# Rabbit reticulocyte lysate proteins co-purifying with Atp5 presequence–DHFR versus DHFR alone

Mouse dihydrofolate reductase (DHFR) was synthesized in rabbit reticulocyte lysate, either on its own or fused to the N-terminal mitochondrial presequence of yeast Atp5, a subunit of ATP synthase. The newly made proteins were pulled down under mild conditions with anti-DHFR antibodies, and co-purifying lysate proteins were identified. Proteins enriched with the fusion are candidates for cytosolic factors that recognize this presequence before import into mitochondria.

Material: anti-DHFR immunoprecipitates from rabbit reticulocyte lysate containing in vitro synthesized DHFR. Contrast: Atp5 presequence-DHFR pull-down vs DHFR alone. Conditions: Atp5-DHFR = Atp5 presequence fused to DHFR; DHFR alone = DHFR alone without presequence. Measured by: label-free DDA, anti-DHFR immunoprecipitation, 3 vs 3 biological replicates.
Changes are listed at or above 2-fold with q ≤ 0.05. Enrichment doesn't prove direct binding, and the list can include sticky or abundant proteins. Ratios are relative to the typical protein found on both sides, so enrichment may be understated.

Of 1044 proteins tested, 61 were enriched.

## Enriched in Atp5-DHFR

| Id | Description | Factor | Consistent replicates |
| --- | --- | --- | --- |
| A0A5F9DNU5 | MARCO like | 3.6-fold | 3/3 |

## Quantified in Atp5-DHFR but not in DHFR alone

| Id | Protein name | Replicates detected |
| --- | --- | --- |
| A0A5F9DTH8 | Heat shock protein family A (Hsp70) member 8 | 3/3 |
| BCL2L1 | Bcl-2-like protein 1 | 3/3 |
| LPIN2 | phosphatidate phosphatase | 3/3 |
| UBE2Z | Ubiquitin conjugating enzyme E2 Z | 3/3 |
| CHMP1B | Charged multivesicular body protein 1B | 3/3 |
| CDC26 | Anaphase-promoting complex subunit CDC26 | 3/3 |
| ABRAXAS2 | Abraxas 2, BRISC complex subunit | 3/3 |
| PPP1R2 | Protein phosphatase inhibitor 2 | 3/3 |
| ARMC6 | Armadillo repeat containing 6 | 3/3 |
| G1T5D3 | Nicotinamide phosphoribosyltransferase | 3/3 |
| GBF1 | Golgi brefeldin A resistant guanine nucleotide exchange factor 1 | 3/3 |
| SERPIND1 | Heparin cofactor 2 | 3/3 |
| CLIC4 | Chloride intracellular channel protein | 3/3 |
| A0A5F9DRB0 | LSM12 homolog | 3/3 |
| PARP9 | Poly(ADP-ribose) polymerase family member 9 | 3/3 |
| CHMP2B | Charged multivesicular body protein 2B | 3/3 |
| CSE1L | Exportin-2 | 3/3 |
| PLAA | Phospholipase A2 activating protein | 3/3 |
| SERPINA6 | Corticosteroid-binding globulin | 3/3 |
| ATPAF1 | ATP synthase mitochondrial F1 complex assembly factor 1 | 3/3 |
| F13B | Coagulation factor XIII B chain | 3/3 |
| DCUN1D1 | DCN1-like protein | 3/3 |
| DNM3 | dynamin GTPase | 3/3 |
| TDRD3 | Tudor domain-containing protein 3 | 3/3 |
| CDC27 | Cell division cycle 27 | 3/3 |
| A0A5F9C2H9 | CIDE-N domain-containing protein | 3/3 |
| NUP153 | Nucleoporin 153 | 3/3 |
| FAM114A2 | Family with sequence similarity 114 member A2 | 3/3 |
| PGD | 6-phosphogluconate dehydrogenase, decarboxylating | 3/3 |
| CES2 | Cocaine esterase | 3/3 |
| NRAS | NRAS proto-oncogene, GTPase | 3/3 |
| G1TEC0 | Enhancer of mRNA-decapping protein 3 | 3/3 |
| UBL7 | Ubiquitin like 7 | 3/3 |
| COPG2 | Coatomer subunit gamma | 3/3 |
| TUBG1 | Tubulin gamma 1 | 3/3 |
| PPA1 | inorganic diphosphatase | 3/3 |
| APOB | Apolipoprotein B | 3/3 |
| DCTN4 | Dynactin subunit 4 | 3/3 |
| THRAP3 | Thyroid hormone receptor associated protein 3 | 3/3 |
| CBL | E3 ubiquitin-protein ligase CBL | 3/3 |
| PTPN12 | Tyrosine-protein phosphatase non-receptor type 12 | 3/3 |
| LIMS2 | LIM and senescent cell antigen-like-containing domain protein | 3/3 |
| DDX39B | RNA helicase | 3/3 |
| CKAP5 | Cytoskeleton associated protein 5 | 3/3 |
| PDE12 | Phosphodiesterase 12 | 3/3 |
| GPX3 | Glutathione peroxidase | 3/3 |
| A0A5F9CZ06 | Uncharacterized protein | 3/3 |
| EHD4 | EH domain containing 4 | 3/3 |
| PPAT | Amidophosphoribosyltransferase | 3/3 |
| PPIH | Peptidyl-prolyl cis-trans isomerase | 3/3 |
| CIT | Citron Rho-interacting kinase | 3/3 |
| CRLF3 | Cytokine receptor like factor 3 | 3/3 |
| RAB5A | RAB5A, member RAS oncogene family | 3/3 |
| RABGAP1L | RAB GTPase activating protein 1 like | 3/3 |
| BUB3 | BUB3 mitotic checkpoint protein | 3/3 |
| THBS4 | Thrombospondin 4 | 3/3 |
| RIC8A | Synembryn | 3/3 |
| GMPR2 | GMP reductase | 3/3 |
| WWP2 | E3 ubiquitin-protein ligase | 3/3 |
| G1SVL5 | GB1/RHD3-type G domain-containing protein | 3/3 |

The Hsp70 family member HSPA8 (Hsc70), a chaperone that holds precursor proteins in an import-competent state, was detected with the Atp5 fusion but not with DHFR alone. Most other enriched proteins were not detected at all in the DHFR-only pull-down, so their fold changes rest on low-level signals in one group.